A8K7D9 – Importin subunit alpha, Homo sapiens

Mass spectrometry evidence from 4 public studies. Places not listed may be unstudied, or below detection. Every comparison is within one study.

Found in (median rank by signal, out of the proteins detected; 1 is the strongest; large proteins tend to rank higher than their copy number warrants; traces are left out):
hTERT-BJ-5ta fibroblasts; rank 510 of 2300 (1 study)
T2 cells; rank 2400 of 4700 (1 study)
coronary artery smooth muscle cells; rank 2200 of 3600 (2 studies, 2100 to 2200)